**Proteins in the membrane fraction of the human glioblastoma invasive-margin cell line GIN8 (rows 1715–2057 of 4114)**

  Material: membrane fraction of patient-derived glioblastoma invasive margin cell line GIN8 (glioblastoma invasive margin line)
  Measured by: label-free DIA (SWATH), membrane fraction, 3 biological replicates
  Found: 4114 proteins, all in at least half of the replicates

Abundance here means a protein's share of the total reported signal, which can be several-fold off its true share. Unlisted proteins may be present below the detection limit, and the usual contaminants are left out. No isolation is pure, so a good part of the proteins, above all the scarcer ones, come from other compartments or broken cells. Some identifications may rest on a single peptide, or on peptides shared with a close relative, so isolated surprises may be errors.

  HMGCL [87 ppm, usual location: mitochondrion and peroxisome]
  MTX2 [87 ppm, usual location: mitochondrion]
  ACP1 [87 ppm, usual location: cytoplasm]
  PTGR1 [87 ppm, usual location: cytoplasm]
  SDF2L1 [87 ppm, usual location: endoplasmic reticulum]
  ADISSP [87 ppm, seen in 2 of 3, usual location: secreted]
  RBM14 [87 ppm, usual location: nucleus and nucleolus]
  MOB1B/MOB1A [87 ppm, usual location: cytoplasm and nucleus]
  NDUFS6 [87 ppm, usual location: mitochondrion]
  BLVRA [87 ppm, usual location: cytoplasm and cytosol]
  LSG1 [87 ppm, usual location: cytoplasm and endoplasmic reticulum]
  SAR1B [87 ppm, usual location: endoplasmic reticulum and Golgi]
  HPRT1 [87 ppm, usual location: cytoplasm]
  TNS1 [87 ppm, usual location: cell surface and cell junction]
  RHOBTB3 [86 ppm, usual location: Golgi]
  TMPO [86 ppm, usual location: nucleus and chromosome]
  ECHDC1 [86 ppm, usual location: cytoplasm and cytosol]
  DDX39A [86 ppm, usual location: nucleus and cytoplasm]
  NMI [86 ppm, usual location: cytoplasm and nucleus]
  KANK2 [86 ppm, usual location: cytoplasm and mitochondrion]
  ACBD5 [86 ppm, usual location: peroxisome]
  SCARA3 [86 ppm, usual location: endoplasmic reticulum and Golgi]
  PLXNB2 [86 ppm, usual location: cell membrane]
  MBOAT7 [86 ppm, usual location: endoplasmic reticulum]
  TIMP1 [86 ppm, usual location: secreted]
  SNAP23 [85 ppm, usual location: cell membrane and synapse]
  GOLGA7 [85 ppm, usual location: Golgi]
  EIF2B1 [85 ppm, usual location: cytoplasm and cytosol]
  PCYOX1L [85 ppm, usual location: secreted]
  SLC25A12 [85 ppm, usual location: mitochondrion]
  UACA [85 ppm, usual location: nucleus and cytoplasm]
  ELOVL5 [85 ppm, usual location: endoplasmic reticulum and cell projection]
  JAM3 [85 ppm, usual location: cell membrane and cell junction]
  GBP1 [85 ppm, usual location: cytoplasmic vesicle membrane and Golgi]
  MMP2 [85 ppm, usual location: secreted and extracellular space]
  FMNL1 [85 ppm, usual location: cytoplasm and cell membrane]
  GRN [85 ppm, usual location: secreted and lysosome]
  CCDC6 [85 ppm, usual location: cytoplasm and cytoskeleton]
  SLC25A4 [85 ppm, usual location: mitochondrion and membrane]
  GLIPR2 [85 ppm, usual location: Golgi]
  ATL2 [85 ppm, usual location: endoplasmic reticulum]
  PFKL [85 ppm, usual location: cytoplasm]
  NAA25 [85 ppm, usual location: cytoplasm]
  BCKDHB [85 ppm, usual location: mitochondrion]
  PABPN1/BCL2L2 [85 ppm, usual location: nucleus and cytoplasm]
  EIF4G3 [85 ppm]
  MOV10 [85 ppm, usual location: cytoplasm and p-body]
  SYVN1 [84 ppm, usual location: endoplasmic reticulum]
  SEC24D [84 ppm, usual location: cytoplasmic vesicle and copii-coated vesicle membrane]
  MCTS1 [84 ppm, usual location: cytoplasm]
  KPNA6 [84 ppm]
  TMTC3 [84 ppm, usual location: membrane and endoplasmic reticulum]
  DDX18 [84 ppm, usual location: nucleus and nucleolus]
  SLC20A2 [84 ppm, usual location: cell membrane and apical cell membrane]
  JAK1 [84 ppm, usual location: endomembrane system]
  SEC13 [84 ppm, usual location: cytoplasmic vesicle and copii-coated vesicle membrane]
  UQCRB [84 ppm, usual location: mitochondrion]
  EXOC3 [84 ppm, usual location: cytoplasm and perinuclear region]
  MRPL13 [84 ppm, usual location: mitochondrion]
  ENDOD1 [84 ppm, usual location: secreted]
  IDH3G [83 ppm, usual location: mitochondrion]
  TMX2 [83 ppm, usual location: endoplasmic reticulum and mitochondrion]
  ANO10 [83 ppm, usual location: cell membrane]
  CIRBP [83 ppm, usual location: nucleus and nucleoplasm]
  ARFGAP1 [83 ppm, usual location: cytoplasm and Golgi]
  OXA1L [83 ppm, usual location: mitochondrion]
  CAMK2D [83 ppm, usual location: cell membrane and sarcolemma]
  NTM [83 ppm, usual location: cell membrane]
  ALG8 [83 ppm, usual location: endoplasmic reticulum]
  MEST [83 ppm, usual location: endoplasmic reticulum]
  PSMB5 [83 ppm, usual location: cytoplasm and nucleus]
  UBE2G2 [83 ppm, usual location: endoplasmic reticulum and lipid droplet]
  HS2ST1 [83 ppm, usual location: Golgi]
  RHOT1 [83 ppm, usual location: mitochondrion]
  TBCB [83 ppm, usual location: cytoplasm and cytoskeleton]
  PRKAG1 [83 ppm]
  CLPX [83 ppm, usual location: mitochondrion]
  RAB8B [82 ppm, usual location: cell membrane and cytoplasmic vesicle]
  POLDIP2 [82 ppm, usual location: mitochondrion and nucleus]
  USO1 [82 ppm, usual location: cytoplasm and cytosol]
  UBE2M [82 ppm]
  OTUB1 [82 ppm, usual location: cytoplasm]
  RCC2 [82 ppm, usual location: nucleus and nucleolus]
  MRPL45 [82 ppm, usual location: mitochondrion]
  SERPINB6 [82 ppm, usual location: cytoplasm]
  MCM4 [82 ppm, usual location: nucleus and chromosome]
  ZFYVE21 [82 ppm, usual location: cell junction and focal adhesion]
  FHL1 [82 ppm, usual location: cytoplasm and nucleus]
  RARS2 [82 ppm, usual location: mitochondrion]
  KIRREL1 [82 ppm, usual location: cell membrane]
  CLPTM1L [82 ppm, usual location: endoplasmic reticulum]
  AIFM2 [82 ppm, usual location: lipid droplet and cell membrane]
  CBR3 [82 ppm, usual location: cytoplasm]
  SNX27 [82 ppm, usual location: early endosome membrane and cytoplasm]
  SLC1A4 [82 ppm, usual location: membrane and melanosome]
  ITCH [82 ppm, usual location: cell membrane and cytoplasm]
  SPATS2L [82 ppm, usual location: cytoplasm and nucleus]
  MCM6 [82 ppm, usual location: nucleus and chromosome]
  PPA2 [82 ppm, usual location: mitochondrion]
  GALK1 [82 ppm]
  DNAJA2 [82 ppm, usual location: membrane]
  ANKLE2 [82 ppm, usual location: endoplasmic reticulum]
  MAGOHB/MAGOH [81 ppm, usual location: nucleus]
  PSME3 [81 ppm, usual location: nucleus and cytoplasm]
  SEC24C [81 ppm, usual location: cytoplasmic vesicle and copii-coated vesicle membrane]
  SLC25A22 [81 ppm, usual location: mitochondrion]
  EHBP1L1 [81 ppm, usual location: endosome]
  SKIC3 [81 ppm, usual location: cytoplasm and nucleus]
  DPP3 [81 ppm, usual location: cytoplasm and cytosol]
  STIM1 [81 ppm, usual location: cell membrane and endoplasmic reticulum]
  PLEKHA5 [81 ppm, usual location: cytoplasm]
  MCM5 [81 ppm, usual location: nucleus and chromosome]
  CHMP3 [81 ppm, usual location: cytoplasm and cytosol]
  CLPTM1 [81 ppm, usual location: membrane]
  MAN2A1 [80 ppm, usual location: Golgi]
  SYNGR1 [80 ppm, usual location: cytoplasmic vesicle and secretory vesicle]
  CDS2 [80 ppm, usual location: endoplasmic reticulum]
  GSTM3 [80 ppm, usual location: cytoplasm]
  SEC23B [80 ppm, usual location: cytoplasmic vesicle and copii-coated vesicle membrane]
  RTRAF [80 ppm, usual location: nucleus and cytoplasm]
  PDHX [80 ppm, usual location: mitochondrion]
  LSM14B [80 ppm, usual location: cytoplasm and cytoplasmic ribonucleoprotein granule]
  SLC38A1 [80 ppm, usual location: cell membrane]
  MOSPD2 [80 ppm, usual location: endoplasmic reticulum]
  GTF3C3 [80 ppm, usual location: nucleus]
  BET1 [80 ppm, usual location: endoplasmic reticulum and Golgi]
  AARS1 [80 ppm, usual location: cytoplasm and nucleus]
  NIT2 [80 ppm, usual location: cytoplasm]
  EIF5B [80 ppm, usual location: cytoplasm]
  SEL1L [79 ppm, usual location: endoplasmic reticulum]
  MICU1 [79 ppm, usual location: mitochondrion]
  CXADR [79 ppm, usual location: cell membrane and basolateral cell membrane]
  HMGA1 [79 ppm, usual location: nucleus and chromosome]
  SLC12A4 [79 ppm, usual location: cell membrane]
  SNAP29 [79 ppm, usual location: cytoplasm and Golgi]
  QTRT1 [79 ppm, usual location: cytoplasm and mitochondrion]
  NAA50 [79 ppm, usual location: cytoplasm and nucleus]
  LYPLA2 [79 ppm, usual location: cytoplasm]
  VAMP5 [79 ppm, usual location: cell membrane and endomembrane system]
  CIT [79 ppm, usual location: cytoplasm]
  SLC27A1 [79 ppm, usual location: cell membrane and endomembrane system]
  HGSNAT [79 ppm, usual location: lysosome]
  TMEM119 [79 ppm, usual location: cell membrane and cytoplasm]
  GNPDA1 [79 ppm, usual location: cytoplasm]
  NAA10 [78 ppm, usual location: cytoplasm and nucleus]
  KIF4A [78 ppm, usual location: nucleus and cytoplasm]
  ATP6AP2 [78 ppm, usual location: endoplasmic reticulum and lysosome]
  TOMM34 [78 ppm, usual location: cytoplasm and mitochondrion]
  FUCA1 [78 ppm, usual location: lysosome]
  PCOLCE [78 ppm, usual location: secreted]
  LGALS8 [78 ppm, usual location: cytoplasmic vesicle and cytoplasm]
  GGCT [78 ppm]
  APOO [78 ppm, usual location: mitochondrion and secreted]
  ADRM1 [78 ppm, usual location: cytoplasm and nucleus]
  MRPL18 [78 ppm, usual location: mitochondrion]
  SPECC1L [77 ppm, usual location: cytoplasm and cytoskeleton]
  USP5 [77 ppm, usual location: cytoplasm and stress granule]
  MAPK15 [77 ppm, seen in 2 of 3, usual location: cytoplasm and cytoskeleton]
  PPP2R2A [77 ppm]
  CNDP2 [77 ppm, usual location: cytoplasm]
  DECR2 [77 ppm, usual location: peroxisome]
  SNU13 [77 ppm, usual location: nucleus and nucleolus]
  UBAC2 [77 ppm, usual location: endoplasmic reticulum]
  GSPT1 [77 ppm]
  CHORDC1 [77 ppm]
  NDUFB9 [77 ppm, usual location: mitochondrion]
  MRPL19 [77 ppm, usual location: mitochondrion]
  TOR1B [77 ppm, usual location: endoplasmic reticulum and nucleus]
  TK1 [77 ppm, usual location: cytoplasm]
  LUZP1 [77 ppm, usual location: cytoplasm and cytoskeleton]
  ATP5MC1/ATP5MC3/ATP5MC2 [77 ppm, usual location: mitochondrion]
  NANS [77 ppm]
  GATB [77 ppm, usual location: mitochondrion]
  FITM2 [77 ppm, usual location: endoplasmic reticulum]
  CSK [77 ppm, usual location: cytoplasm and cell membrane]
  TCEA1 [76 ppm, usual location: nucleus]
  LYPLA1 [76 ppm, usual location: cytoplasm and cell membrane]
  SRP68 [76 ppm, usual location: cytoplasm and nucleus]
  EIF3J [76 ppm, usual location: cytoplasm]
  BOLA2 [76 ppm, usual location: cytoplasm and nucleus]
  H2AZ2 [76 ppm, usual location: nucleus and chromosome]
  PSMF1 [76 ppm, usual location: cytoplasm and endoplasmic reticulum]
  NUCKS1 [76 ppm, usual location: nucleus and chromosome]
  MRPS33 [76 ppm, usual location: mitochondrion]
  MEAK7 [76 ppm, usual location: membrane and cytoplasm]
  YIF1A [76 ppm, usual location: endoplasmic reticulum and Golgi]
  OSBPL3 [76 ppm, usual location: endoplasmic reticulum and cytoplasm]
  S100A4 [76 ppm, usual location: secreted and nucleus]
  B4GALT1 [76 ppm, usual location: Golgi and cell membrane]
  PSMD13 [76 ppm]
  RRM2 [76 ppm, usual location: cytoplasm and nucleus]
  RTCA [76 ppm, usual location: nucleus and nucleoplasm]
  GSS [76 ppm]
  DNAJC7 [75 ppm, usual location: cytoplasm and nucleus]
  SLC12A9 [75 ppm, usual location: cell membrane and lysosome]
  PLA2G4A [75 ppm, usual location: cytoplasm and Golgi]
  RETSAT [75 ppm, usual location: endoplasmic reticulum]
  ABHD16A [75 ppm, usual location: membrane]
  NDUFAF2 [75 ppm, usual location: mitochondrion]
  GHDC [75 ppm, usual location: endoplasmic reticulum and nucleus]
  EMC3 [75 ppm, usual location: endoplasmic reticulum]
  MRPS18B [75 ppm, usual location: mitochondrion]
  RALY [75 ppm, usual location: nucleus]
  RFC5 [75 ppm, usual location: nucleus]
  PAK2 [75 ppm, usual location: cytoplasm and nucleus]
  KIF2A [75 ppm, usual location: cytoplasm and cytoskeleton]
  GRPEL1 [75 ppm, usual location: mitochondrion]
  MAPK3 [75 ppm, usual location: cytoplasm and nucleus]
  LDLRAP1 [74 ppm, usual location: cytoplasm]
  ZNF706 [74 ppm, usual location: cytoplasm and nucleus]
  RAD23A [74 ppm, usual location: nucleus]
  NDUFS5 [74 ppm, usual location: mitochondrion]
  PTPRK [74 ppm, usual location: cell junction and adherens junction]
  RABL3 [74 ppm]
  NDUFAF3 [74 ppm, usual location: nucleus and mitochondrion]
  SLC52A2 [74 ppm, usual location: cell membrane]
  NDUFA7 [74 ppm, usual location: mitochondrion]
  SRM [74 ppm]
  TAX1BP1 [74 ppm, usual location: cytoplasm and mitochondrion]
  FLNB [73 ppm, usual location: cytoplasm and cell cortex]
  TAX1BP3 [73 ppm, usual location: cytoplasm and nucleus]
  XRN2 [73 ppm, usual location: nucleus and nucleolus]
  MRPL44 [73 ppm, usual location: mitochondrion]
  RBM39 [73 ppm, usual location: nucleus]
  PPIL1 [73 ppm, usual location: nucleus]
  ARCN1 [73 ppm, usual location: cytoplasm and Golgi]
  MYG1 [73 ppm, usual location: nucleus and nucleoplasm]
  AFDN [73 ppm, usual location: cell junction and adherens junction]
  GCDH [73 ppm, usual location: mitochondrion]
  PSMD14 [73 ppm]
  MRPL23 [73 ppm, usual location: mitochondrion]
  HCFC1 [73 ppm, usual location: cytoplasm and nucleus]
  PDCL3 [73 ppm, usual location: cytoplasm and perinuclear region]
  GSTM1 [73 ppm, usual location: cytoplasm]
  DNAJC10 [73 ppm, usual location: endoplasmic reticulum]
  PTP4A2 [73 ppm, usual location: cell membrane and early endosome]
  FZD7 [73 ppm, usual location: cell membrane and endosome membrane]
  MPST [73 ppm, usual location: cytoplasm and mitochondrion]
  QSOX1 [73 ppm, usual location: Golgi and secreted]
  ACSF2 [73 ppm, usual location: mitochondrion]
  ATP6V1C1 [72 ppm, usual location: cytoplasmic vesicle and secretory vesicle]
  CNBP [72 ppm, usual location: nucleus and cytoplasm]
  OGFOD3 [72 ppm, usual location: membrane]
  TENM2 [72 ppm, usual location: cell membrane and presynaptic cell membrane]
  RASA3 [72 ppm, usual location: cell membrane]
  CALHM5 [72 ppm, usual location: membrane]
  ARMCX1 [72 ppm, usual location: mitochondrion]
  NUTF2 [72 ppm, usual location: cytoplasm and cytosol]
  MRPL1 [72 ppm, usual location: mitochondrion]
  COPS8 [72 ppm, usual location: cytoplasm and nucleus]
  ATP2B3 [72 ppm, seen in 2 of 3, usual location: cell membrane and presynaptic cell membrane]
  ANO6 [72 ppm, usual location: cell membrane]
  PPP1R12A [72 ppm, usual location: cytoplasm and cytoskeleton]
  DDX24 [72 ppm, usual location: cytoplasm and nucleus]
  PEDS1 [72 ppm, usual location: endoplasmic reticulum]
  UGDH [72 ppm]
  MRPL4 [72 ppm, usual location: mitochondrion]
  SCARB1 [72 ppm, usual location: cell membrane and membrane]
  IFITM3 [71 ppm, usual location: cell membrane and late endosome membrane]
  BLVRB [71 ppm, usual location: cytoplasm]
  FLII [71 ppm, usual location: nucleus and cytoplasm]
  NEDD4 [71 ppm, usual location: cytoplasm and nucleus]
  CRYBG1 [71 ppm]
  RDH14 [71 ppm]
  FAM50A [71 ppm, usual location: nucleus]
  WDR45B [71 ppm, usual location: preautophagosomal structure and lysosome]
  FEN1 [71 ppm, usual location: nucleus and nucleolus]
  NEK7 [71 ppm, usual location: nucleus and cytoplasm]
  BGN [71 ppm, usual location: secreted and extracellular space]
  ARFIP1 [71 ppm, usual location: Golgi]
  ZW10 [71 ppm, usual location: cytoplasm and endoplasmic reticulum]
  UBE2K [71 ppm, usual location: cytoplasm]
  MAN2B1 [71 ppm, usual location: lysosome]
  DCTN1 [71 ppm, usual location: cytoplasm and cytoskeleton]
  NEXN [71 ppm, usual location: cytoplasm and cytoskeleton]
  PCYT1A [71 ppm, usual location: cytoplasm and cytosol]
  PRRC2C [71 ppm, usual location: cytoplasm and stress granule]
  CSNK1G3 [71 ppm, usual location: cytoplasm]
  PURB [71 ppm, usual location: nucleus]
  DERL2 [71 ppm, usual location: endoplasmic reticulum]
  TXNDC12 [71 ppm, usual location: endoplasmic reticulum]
  ITGB3 [70 ppm, usual location: cell membrane and cell projection]
  SIGMAR1 [70 ppm, usual location: nucleus and cytoplasmic vesicle]
  HDAC1 [70 ppm, usual location: nucleus]
  MPRIP [70 ppm, usual location: cytoplasm and cytoskeleton]
  DDAH1 [70 ppm]
  PVR [70 ppm, usual location: cell membrane and secreted]
  IGF2BP1 [70 ppm, usual location: nucleus and cytoplasm]
  SRRT [70 ppm, usual location: nucleus and nucleoplasm]
  MRPL9 [70 ppm, usual location: mitochondrion]
  PRC1 [70 ppm, usual location: nucleus and cytoplasm]
  ITGA7 [70 ppm, usual location: membrane]
  BCAT2 [70 ppm, usual location: mitochondrion]
  CCDC124 [70 ppm, usual location: cytoplasm and cytoskeleton]
  MRPL21 [70 ppm, usual location: mitochondrion]
  KIDINS220 [70 ppm, usual location: membrane and late endosome]
  SORD [70 ppm, usual location: mitochondrion and cell projection]
  IL1RAP [70 ppm, usual location: cell membrane and secreted]
  DIS3 [70 ppm, usual location: cytoplasm and nucleus]
  RFC4 [70 ppm, usual location: nucleus]
  ZNF512 [70 ppm, seen in 2 of 3, usual location: nucleus]
  IGSF8 [70 ppm, usual location: cell membrane]
  CRAT [70 ppm, usual location: endoplasmic reticulum and peroxisome]
  CD2AP [70 ppm, usual location: cytoplasm and cytoskeleton]
  DHRS4 [70 ppm, usual location: peroxisome and nucleus]
  TMEM214 [70 ppm, usual location: endoplasmic reticulum]
  IST1 [69 ppm, usual location: cytoplasmic vesicle and cytoplasm]
  MGAT1 [69 ppm, usual location: Golgi and cytoplasm]
  TSNAX [69 ppm, usual location: cytoplasm and perinuclear region]
  KIF2C [69 ppm, usual location: cytoplasm and cytoskeleton]
  MYO9B [69 ppm, usual location: cytoplasm and cell cortex]
  FAM20C [69 ppm, usual location: Golgi and secreted]
  NHERF2 [69 ppm, usual location: endomembrane system and nucleus]
  CC2D1A [69 ppm, usual location: cytoplasm and nucleus]
  PIN1 [69 ppm, usual location: nucleus and cytoplasm]
  PTPN11 [69 ppm, usual location: cytoplasm and nucleus]
  CHST14 [69 ppm, usual location: Golgi]
  APRT [69 ppm, usual location: cytoplasm]
  TSPAN4 [69 ppm, usual location: cell membrane]
  NHSL3 [69 ppm]
  HMOX1 [69 ppm, usual location: endoplasmic reticulum]
  MECR [68 ppm, usual location: mitochondrion and cytoplasm]
  EMD [68 ppm, usual location: nucleus]
  MATR3 [68 ppm, usual location: nucleus]
  DYSF [68 ppm, usual location: cell membrane and sarcolemma]
  CLASP1 [68 ppm, usual location: cytoplasm and cytoskeleton]
  XPO1 [68 ppm, usual location: cytoplasm and nucleus]
  SLC6A6 [68 ppm, usual location: cell membrane]
  SLC43A3 [68 ppm, usual location: basolateral cell membrane]
  YIPF4 [68 ppm, usual location: Golgi]
  XPO5 [68 ppm, usual location: nucleus and cytoplasm]
  GIT2 [68 ppm]
  GTF2F2 [68 ppm, usual location: nucleus]
  MICOS10 [68 ppm, seen in 2 of 3, usual location: mitochondrion]
  FARP1 [68 ppm, usual location: cell membrane and synapse]
  KEAP1 [68 ppm, usual location: cytoplasm and nucleus]
  ILKAP [68 ppm, usual location: cytoplasm]
  CCN1 [68 ppm, usual location: secreted]
  P3H2 [68 ppm, usual location: endoplasmic reticulum and sarcoplasmic reticulum]
  DHRSX [67 ppm, usual location: lipid droplet and secreted]
  PRXL2A [67 ppm, usual location: cytoplasm and secreted]
  SAMHD1 [67 ppm, usual location: nucleus and chromosome]
  CPT2 [67 ppm, usual location: mitochondrion]